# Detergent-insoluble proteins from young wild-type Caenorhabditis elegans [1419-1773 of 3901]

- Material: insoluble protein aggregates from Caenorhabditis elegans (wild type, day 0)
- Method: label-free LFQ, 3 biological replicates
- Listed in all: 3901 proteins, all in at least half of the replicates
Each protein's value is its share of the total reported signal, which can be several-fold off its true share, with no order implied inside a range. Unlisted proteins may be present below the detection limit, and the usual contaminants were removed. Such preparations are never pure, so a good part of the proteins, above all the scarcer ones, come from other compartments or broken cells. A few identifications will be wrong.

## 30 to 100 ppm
- aak-2 (5'-AMP-activated protein kinase catalytic subunit alpha-2)
- acdh-13 (Acyl-CoA dehydrogenase family member 9, mitochondrial)
- acox-3 (Acyl-coenzyme A oxidase acox-3)
- acs-17 (long-chain-fatty-acid--CoA ligase)
- acs-22 (Very long-chain fatty acid transport protein)
- acs-7 (Acyl-CoA synthetase 7)
- akap-1 (KH domain-containing protein akap-1)
- alg-1 (Protein argonaute)
- algn-11 (GDP-Man:Man(3)GlcNAc(2)-PP-Dol alpha-1,2-mannosyltransferase)
- aly-1 (Chromatin target of PRMT1 protein C-terminal domain-containing protein)
- aman-1 (Alpha-mannosidase)
- ant-1.3 (ADP/ATP translocase)
- arrd-14 (Arrestin C-terminal-like domain-containing protein)
- asg-1 (Probable ATP synthase subunit g 1, mitochondrial)
- asp-3 (Aspartic protease 3)
- atg-18 (Autophagy-related protein 18)
- atg-7 (Ubiquitin-like modifier-activating enzyme ATG7)
- atgp-1 (alpha-glucosidase)
- ath-1 (palmitoyl-protein hydrolase)
- atp-6 (ATP synthase subunit a)
- B0035.3 (Macro domain-containing protein)
- B0513.4 (Transposase)
- bli-1 (Cuticle collagen bli-1)
- bub-1 (Mitotic checkpoint serine/threonine-protein kinase bub-1)
- C01B10.3 (Endonuclease/exonuclease/phosphatase family protein)
- C01G10.9 (Methylthioribose-1-phosphate isomerase)
- C01G6.3 (Lipoprotein)
- C37H5.5 (Nucleolar complex protein 3 homolog)
- C38C10.2 (Uncharacterized transporter slc-17.2)
- C45G9.5 (Uncharacterized protein C45G9.5)
- C49A9.9 (FHA domain-containing protein)
- C50D2.7 (Probable ADP-dependent glucokinase)
- C56A3.5 (Leucine-rich repeat-containing protein)
- cap-2 (F-actin-capping protein subunit beta)
- ccar-1 (SAP domain-containing ribonucleoprotein)
- ccf-1 (CCR4-NOT transcription complex subunit 7)
- cchl-1 (Probable holocytochrome-c-type synthase)
- ccr-4 (poly(A)-specific ribonuclease)
- cdc-42 (Cell division control protein 42 homolog)
- cdc-5l (Cell division cycle 5-like protein)
- CELE_D1022.4 (Dienelactone hydrolase domain-containing protein)
- CELE_F10E7.5 (Ribosome assembly factor mrt4)
- CELE_F21C10.9 (N-acetyltransferase domain-containing protein)
- CELE_F22G12.4 (ANK_REP_REGION domain-containing protein)
- CELE_F33H2.6 (Regulator of microtubule dynamics protein 1)
- CELE_F38A5.2 (TraB domain-containing protein)
- CELE_F42G10.1 (Peptidase_M13 domain-containing protein)
- CELE_F43H9.4 (Glycine N-acyltransferase-like protein)
- CELE_F49D11.10 (WD_REPEATS_REGION domain-containing protein)
- CELE_F52B5.2 (Protein kinase domain-containing protein)
- CELE_F55B11.3 (DUF19 domain-containing protein)
- CELE_F55F10.1 (Midasin)
- CELE_F56A8.3 (Disease resistance R13L4/SHOC-2-like LRR domain-containing protein)
- CELE_F56C9.10 (BCAS3 WD40 domain-containing protein)
- CELE_F56F11.4 (AAA+ ATPase domain-containing protein)
- CELE_H06H21.8 (CHK kinase-like domain-containing protein)
- CELE_H14E04.2 (Winged helix-turn-helix domain-containing protein)
- CELE_H34I24.2 (CUB domain-containing protein)
- CELE_K03B4.1 (Seryl-tRNA synthetase)
- CELE_K07A12.1 (Nulp1-pending protein)
- CELE_K09E2.3 (DUF1513 domain-containing protein)
- CELE_K09G1.1 (MARVEL domain-containing protein)
- CELE_K10C3.5 (Elongation factor-like 1)
- CELE_M04B2.4 (FAD-dependent oxidoreductase domain-containing protein 1)
- CELE_M142.5 (AD domain-containing protein)
- CELE_R02F2.7 (Myb-binding protein 1A-like protein)
- CELE_R05D11.9 (Sphingomyelin phosphodiesterase 4)
- CELE_T03G6.3 (Ectonucleotide pyrophosphatase/phosphodiesterase family member 6)
- CELE_T05F1.2 (F-box associated domain-containing protein)
- CELE_T09B4.5 (Uncharacterized protein)
- CELE_T10B11.6 (Transmembrane protein 53)
- CELE_T12G3.4 (Strictosidine synthase conserved region domain-containing protein)
- CELE_T13H5.8 (Lipid scramblase CLPTM1L)
- CELE_T21B10.3 (THO complex subunit 2)
- CELE_T23F11.2 (Major sperm protein)
- CELE_T24C12.3 (Carbohydrate kinase PfkB domain-containing protein)
- CELE_T25G3.3 (60S ribosomal export protein NMD3)
- CELE_W08F4.3 (Sigma non-opioid intracellular receptor 1)
- CELE_Y25C1A.13 (Delta(3,5)-Delta(2,4)-dienoyl-CoA isomerase, mitochondrial)
- CELE_Y38F2AR.12 (5-oxoprolinase)
- CELE_Y39A3CL.4 (TLDc domain-containing protein)
- CELE_Y40C5A.4 (GP-PDE domain-containing protein)
- CELE_Y45F10B.13 (Chitin-binding type-2 domain-containing protein)
- CELE_Y47G6A.21 (DeHydrogenases, Short chain)
- CELE_Y54F10AR.1 (Phosphatidylinositol transfer protein N-terminal domain-containing protein)
- CELE_Y54H5A.2 (Protein HGH1 homolog)
- CELE_Y57A10A.13 (3'-5' exonuclease domain-containing protein)
- CELE_Y57A10A.27 (Armadillo repeat-containing protein 4)
- CELE_Y58A7A.1 (Copper transport protein)
- CELE_Y61A9LA.10 (Bms1-type G domain-containing protein)
- CELE_Y7A5A.1 (Delta(24)-sterol reductase)
- CELE_Y92H12A.5 (tRNA (32-2'-O)-methyltransferase regulator THADA)
- CELE_Y92H12BR.2 (Chromatin target of PRMT1 protein C-terminal domain-containing protein)
- CELE_Y94H6A.5 (RNA helicase)
- CELE_ZK6.11 (CUB_2 domain-containing protein)
- CELE_ZK84.1 (Flocculation protein FLO11)
- cest-33 (Esterase cest-33)
- cgr-1 (CRAL-TRIO domain-containing protein)
- cht-3 (Chitinase-like protein C25A8.4)
- cid-1 (4Fe-4S ferredoxin-type domain-containing protein)
- ckc-1 (ethanolamine kinase)
- cle-1 (CLE-1C protein)
- clec-1 (C-type lectin domain-containing protein)
- clec-63 (C-type LECtin)
- clec-87 (C-type lectin domain-containing protein 87)
- cmd-1 (Calmodulin)
- cogc-4 (Conserved oligomeric Golgi complex subunit 4)
- col-106 (Nematode cuticle collagen N-terminal domain-containing protein)
- col-92 (Nematode cuticle collagen N-terminal domain-containing protein)
- coq-5 (2-methoxy-6-polyprenyl-1,4-benzoquinol methylase, mitochondrial)
- coq-6 (Ubiquinone biosynthesis monooxygenase COQ6, mitochondrial)
- coq-8 (Atypical kinase coq-8, mitochondrial)
- cor-1 (Coronin-like protein cor-1)
- cox-5b (COX5B-domain-containing protein)
- cpn-1 (CPN-1)
- cpna-1 (Copine family protein 1)
- csn-2 (COP9 signalosome complex subunit 2)
- csn-6 (COP9 signalosome complex subunit 6)
- csnk-1 (Casein kinase I gamma)
- cul-2 (Cullin-2)
- cyp-14a5 (CYtochrome P450 family)
- cyp-25a3 (Cytochrome P450)
- cytb-5.2 (Cytochrome b5 heme-binding domain-containing protein)
- daf-18 (Phosphatidylinositol 3,4,5-trisphosphate 3-phosphatase and dual-specificity protein phosphatase daf-18)
- dcn-1 (Defective in cullin neddylation protein 1)
- ddo-3 (D-aspartate oxidase 3)
- ddx-15 (Pre-mRNA-splicing factor ATP-dependent RNA helicase ddx-15)
- ddx-46 (RNA helicase)
- ddx-52 (Probable ATP-dependent RNA helicase DDX52)
- dhs-18 (Hydroxysteroid dehydrogenase-like protein 2)
- dhs-21 (L-xylulose reductase)
- dhs-22 (DeHydrogenases, Short chain)
- dhs-30 (Rhodanese domain-containing protein)
- dig-1 (Mesocentin)
- disl-2 (DIS3-like exonuclease 2)
- dli-1 (Dynein light intermediate chain)
- dnc-1 (Dynein associated protein domain-containing protein)
- dnj-16 (J domain-containing protein)
- dnj-20 (DnaJ homolog dnj-20)
- dpf-3 (Dipeptidyl Peptidase Four (IV) family)
- dpy-23 (AP-2 complex subunit mu)
- dpy-4 (Nematode cuticle collagen N-terminal domain-containing protein)
- dur-1 (Dauer Up-Regulated)
- ebp-2 (Calponin homology domain-containing protein)
- edc-4 (FHA domain-containing protein)
- egc-2 (CCHC-type domain-containing protein)
- eif-1.a (Eukaryotic translation initiation factor 4C)
- eif-2beta (Eukaryotic translation initiation factor 2 subunit 2)
- elc-1 (Elongin-C)
- elo-2 (Long chain fatty acid elongase 2)
- elpc-3 (Elongator complex protein 3)
- ent-1 (Equilibrative nucleoside transporter 1)
- erp-44.1 (Thioredoxin domain-containing protein)
- F10C2.4 (DNA polymerase delta catalytic subunit)
- F36G3.2 (Uncharacterized protein F36G3.2)
- F37A4.1 (Uncharacterized protein F37A4.1)
- F40A3.3 (Phosphatidylethanolamine-binding protein homolog F40A3.3)
- F44B9.8 (Probable replication factor C subunit 5)
- F44G4.1 (Brix domain-containing protein F44G4.1)
- faah-4 (Monoglyceride lipase faah-4)
- fars-2 (phenylalanine--tRNA ligase)
- fat-3 (Delta(6)-fatty-acid desaturase fat-3)
- fce-1 (CAAX prenyl protease 1 homolog)
- fipr-21 (FIP (Fungus-Induced Protein) Related)
- glb-1 (Globin-like protein)
- gln-5 (glutamine synthetase)
- gob-1 (Trehalose-phosphatase)
- gop-3 (SAM50-like protein gop-3)
- gpa-7 (Guanine nucleotide-binding protein alpha-7 subunit)
- gpx-5 (Glutathione peroxidase)
- gsp-1 (Serine/threonine-protein phosphatase PP1-alpha)
- gst-13 (glutathione transferase)
- gst-36 (Probable glutathione S-transferase gst-36)
- gst-5 (Probable glutathione S-transferase 5)
- hcf-1 (Host cell factor homolog hcf-1)
- hgap-2 (Ral GTPase-activating protein subunit alpha/beta N-terminal domain-containing protein)
- hid-1 (HID-1)
- hil-4 (Histone H1.4)
- him-1 (Structural maintenance of chromosomes protein 1)
- hmp-1 (Alpha-catenin-like protein hmp-1)
- hmt-1 (Heavy metal tolerance factor 1)
- hpo-27 (Maestro heat-like repeat-containing protein family member 1 homolog)
- hrde-1 (Argonaute protein hrde-1)
- hrg-10 (DUF833-domain-containing protein)
- hrpa-1 (Heterogeneous nuclear ribonucleoprotein A1)
- hsp-17 (SHSP domain-containing protein)
- hum-4 (Myosin motor domain-containing protein)
- ile-2 (L-type lectin-like domain-containing protein)
- inx-12 (Innexin-12)
- irld-23 (Receptor L-domain domain-containing protein)
- itr-1 (Inositol 1,4,5-trisphosphate receptor itr-1)
- kgb-1 (GLH-binding kinase 1)
- lbp-1 (Fatty acid-binding protein homolog 1)
- lec-10 (Galectin)
- lec-8 (Probable galaptin lec-8)
- let-413 (Protein Scribble homolog let-413)
- let-502 (Rho-associated protein kinase let-502)
- let-60 (Ras protein let-60)
- let-70 (Ubiquitin-conjugating enzyme E2 2)
- let-858 (Pre-mRNA-splicing factor CWC22 homolog)
- lig-1 (DNA ligase 1)
- lin-41 (Protein lin-41)
- lis-1 (Lissencephaly-1 homolog)
- lonp-2 (Lon protease homolog 2, peroxisomal)
- lron-7 (LRRCT domain-containing protein)
- lsm-4 (Probable U6 snRNA-associated Sm-like protein LSm4)
- mag-1 (Protein mago nashi homolog)
- mat-3 (Cell division cycle protein 23 homolog)
- mca-1 (Plasma membrane calcium-transporting ATPase mca-1)
- mct-4 (Major facilitator superfamily (MFS) profile domain-containing protein)
- mek-2 (Dual specificity mitogen-activated protein kinase kinase mek-2)
- metr-1 (Probable methionine synthase)
- mif-2 (MIF-like protein mif-2)
- mix-1 (Mitotic chromosome and X-chromosome-associated protein mix-1)
- mogs-1 (Mannosyl-oligosaccharide glucosidase)
- mpk-1 (Mitogen-activated protein kinase mpk-1)
- mrpl-13 (Ribosomal protein L13)
- mrpl-17 (Large ribosomal subunit protein bL17m)
- mrpl-2 (Large ribosomal subunit protein uL2 C-terminal domain-containing protein)
- mrpl-22 (Large ribosomal subunit protein uL22m)
- mrpl-30 (39S ribosomal protein L30, mitochondrial)
- mrpl-45 (Large ribosomal subunit protein mL45)
- mrps-10 (Small ribosomal subunit protein uS10m)
- mrps-11 (Ribosomal protein S11)
- mrps-16 (Small ribosomal subunit protein bS16m)
- mrps-17 (Small ribosomal subunit protein uS17m)
- mrps-2 (Small ribosomal subunit protein uS2m)
- mrps-25 (Small ribosomal subunit protein mS25)
- mrps-26 (Small ribosomal subunit protein mS26)
- mrps-35 (Small ribosomal subunit protein mS35 mitochondrial conserved domain-containing protein)
- mrps-7 (Small ribosomal subunit protein uS7m)
- msh-6 (DNA mismatch repair protein)
- mtr-4 (mRNA transport homolog 4)
- mtss-1 (Single-stranded DNA-binding protein, mitochondrial)
- nasp-2 (Tetratricopeptide SHNi-TPR domain-containing protein)
- ndrr-1 (Protein NDRG3)
- ndua-12 (Probable NADH dehydrogenase [ubiquinone] 1 alpha subcomplex subunit 12)
- ndub-7 (NADH dehydrogenase [ubiquinone] 1 beta subcomplex subunit 7)
- nduf-6 (Probable NADH dehydrogenase [ubiquinone] iron-sulfur protein 6, mitochondrial)
- nex-2 (Annexin)
- nft-1 (Nitrilase and fragile histidine triad fusion protein NitFhit)
- nit-1 (CN hydrolase domain-containing protein)
- nol-16 (Nucleolar protein 16)
- npp-1 (Nucleoporin Nup54 alpha-helical domain-containing protein)
- npp-19 (Nucleoporin NUP35)
- npp-5 (Nuclear pore complex protein 5)
- nspg-10 (Secreted protein)
- nsph-3.1 (Nematode Specific Peptide family)
- nsph-4.2 (Nematode Specific Peptide family)
- ntl-9 (CCR4-NOT transcription complex subunit 9)
- nubp-1 (Cytosolic Fe-S cluster assembly factor NUBP1 homolog)
- obr-4 (Oxysterol-binding protein)
- odr-8 (Ufm1-specific protease)
- ogt-1 (UDP-N-acetylglucosamine--peptide N-acetylglucosaminyltransferase)
- pad-1 (Protein pad-1)
- par-1 (Serine/threonine-protein kinase par-1)
- pars-2 (Probable proline--tRNA ligase, mitochondrial)
- pcyt-1 (Putative choline-phosphate cytidylyltransferase)
- perm-2 (Secreted protein)
- pes-8 (Patterned Expression Site)
- plc-4 (Phosphoinositide phospholipase C)
- plk-2 (Serine/threonine-protein kinase plk-2)
- pmp-1 (ABC transporter domain-containing protein)
- ppgn-1 (AAA+ ATPase domain-containing protein)
- pph-5 (Serine/threonine-protein phosphatase 5)
- pri-1 (DNA primase small subunit)
- pro-1 (Pre-rRNA-processing protein pro-1)
- prp-17 (Pre-mRNA-processing factor 17)
- psme-3 (Proteasome activator complex subunit 3)
- puf-9 (PUM-HD domain-containing protein)
- R144.12 (Uncharacterized protein R144.12)
- rae-1 (mRNA export factor rae-1)
- raga-1 (GTP-binding protein)
- rap-1 (Ras-related protein Rap-1)
- rbm-34 (RRM domain-containing protein)
- rbm-39 (RRM domain-containing protein)
- rde-4 (DRBM domain-containing protein)
- rfc-2 (Replication factor C subunit 2)
- riok-1 (Serine/threonine-protein kinase RIO1)
- rmd-2 (TPR_REGION domain-containing protein)
- rmd-3 (Regulator of microtubule dynamics protein 1)
- rme-2 (EGF-like domain-containing protein)
- rml-3 (dTDP-4-dehydrorhamnose 3,5-epimerase)
- rml-5 (NAD(P)-binding domain-containing protein)
- rpn-10 (26S proteasome non-ATPase regulatory subunit 4)
- rpoa-2 (DNA-directed RNA polymerase I subunit RPA2 homolog)
- rsd-2 (RSD-2 domain-containing protein)
- rsl-24D1 (Probable ribosome biogenesis protein RLP24)
- rsp-4 (Probable splicing factor, arginine/serine-rich 4)
- rsp-6 (Probable splicing factor, arginine/serine-rich 6)
- sahd-1 (Deoxynucleoside triphosphate triphosphohydrolase sahd-1)
- saps-1 (Serine/threonine-protein phosphatase 6 regulatory subunit)
- sart-3 (Spliceosome associated factor 3, U4/U6 recycling protein)
- sco-1 (Thioredoxin domain-containing protein)
- scyl-1 (Protein kinase domain-containing protein)
- sec-31 (WD_REPEATS_REGION domain-containing protein)
- set-18 (Histone-lysine N-methyltransferase set-18)
- skr-1 (Skp1-related protein)
- slc-25a21 (Mitochondrial 2-oxodicarboxylate carrier)
- sly-1 (Sec1 family domain-containing protein 1)
- smg-3 (MIF4G domain-containing protein)
- snap-1 (Alpha-soluble NSF attachment protein)
- snr-4 (Probable small nuclear ribonucleoprotein Sm D2)
- snx-1 (PX domain-containing protein)
- spcs-1 (Signal peptidase complex subunit 1)
- spcs-2 (Signal peptidase complex subunit 2)
- src-1 (Tyrosine protein-kinase src-1)
- sti-1 (Stress-induced-phosphoprotein 1)
- sto-1 (Stomatin-1)
- swsn-6 (Actin-related protein 4)
- syf-1 (Pre-mRNA-splicing factor SYF1)
- T09A5.5 (Uncharacterized protein T09A5.5)
- T16G12.1 (Putative aminopeptidase-2)
- taap-1 (TAil-Anchored Protein)
- tag-151 (Pre-rRNA-processing protein TSR1 homolog)
- tag-153 (NOT2/NOT3/NOT5 C-terminal domain-containing protein)
- tag-335 (Mannose-1-phosphate guanylyltransferase catalytic subunit beta)
- tat-5 (Probable phospholipid-transporting ATPase tat-5)
- tax-6 (Serine/threonine-protein phosphatase 2B catalytic subunit)
- tbc-14 (TBC1 domain family member 15)
- tmed-10 (GOLD domain-containing protein)
- tmed-4 (GOLD domain-containing protein)
- tps-1 (Alpha,alpha-trehalose-phosphate synthase [UDP-forming] 1)
- tps-2 (Alpha,alpha-trehalose-phosphate synthase [UDP-forming] 2)
- trpp-8 (Trafficking protein particle complex subunit 8)
- trr-1 (Transcription-associated protein 1)
- ttc-17 (TPR_REGION domain-containing protein)
- ttc-37 (TPR_REGION domain-containing protein)
- ttr-2 (Transthyretin-like protein 2)
- ttr-51 (Transthyretin-like family protein)
- uaf-2 (Splicing factor U2AF 35 kDa subunit)
- ubc-12 (NEDD8-conjugating enzyme ubc-12)
- ubc-9 (SUMO-conjugating enzyme UBC9)
- ubr-5 (E3 ubiquitin-protein ligase UBR5)
- uev-1 (Ubiquitin-conjugating enzyme E2 variant 1)
- ufl-1 (E3 UFM1-protein ligase 1 homolog)
- ugt-12 (glucuronosyltransferase)
- ugt-23 (UDP-glucuronosyltransferase)
- ugt-29 (glucuronosyltransferase)
- ugt-47 (Putative UDP-glucuronosyltransferase ugt-47)
- ugt-58 (Putative UDP-glucuronosyltransferase ugt-58)
- uso-1 (Uso1_p115_head domain-containing protein)
- ver-3 (Tyrosine-protein kinase receptor ver-3)
- vha-10 (Probable V-type proton ATPase subunit G)
- vha-4 (V-type proton ATPase 21 kDa proteolipid subunit c'')
- vha-9 (Probable V-type proton ATPase subunit F)
- vps-45 (Vacuolar protein sorting-associated protein 45)
- vsra-1 (Piwi domain-containing protein)
- W09H1.5 (Enoyl-[acyl-carrier-protein] reductase, mitochondrial)
- wdr-46 (WD repeat-containing protein 46)
- Y71F9B.2 (Phosphatidate cytidylyltransferase, mitochondrial)
- Y92H12BL.1 (Threonylcarbamoyladenosine tRNA methylthiotransferase)
- ymel-1 (ATP-dependent zinc metalloprotease YME1 homolog)
- yop-1 (Receptor expression-enhancing protein)
- ZK1236.5 (Uncharacterized protein ZK1236.5)